# FOR1 – Polygalacturonase inhibitor 1 in Oryza sativa

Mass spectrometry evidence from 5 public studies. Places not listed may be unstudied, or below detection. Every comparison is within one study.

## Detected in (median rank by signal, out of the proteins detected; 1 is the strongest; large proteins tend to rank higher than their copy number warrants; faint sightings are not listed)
- anther | rank 170 of 1700 (1 study)
- leaf | rank 1500 of 7700 (2 studies, 1300 to 1600)
- shoot (Oryza sativa with Rhizoctonia solani) | rank 1200 of 4300 (1 study)
- shoot | rank 1300 of 4300 (1 study)
- seed | rank 1900 of 6000 (1 study)

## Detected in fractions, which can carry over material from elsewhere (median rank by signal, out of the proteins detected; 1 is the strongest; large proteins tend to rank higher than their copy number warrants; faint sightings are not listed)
- shoot, extracellular vesicles (Oryza sativa with Rhizoctonia solani) | rank 450 of 3300 (1 study)
- shoot, extracellular vesicles | rank 500 of 3900 (1 study)

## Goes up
- leaves of two-week-old hydroponically grown rice plants; 150 mM NaCl (12 h) vs untreated: 2.9x (n=3)

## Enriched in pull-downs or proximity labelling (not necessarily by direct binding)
- pull-downs from native extracts of 2-week-old rice seedlings; pull-down from GPX1-overexpressing line vs wild type: 3.4x (n=3)

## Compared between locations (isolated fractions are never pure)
- Oryza sativa; seed vs leaf: 1.6x lower (n=3)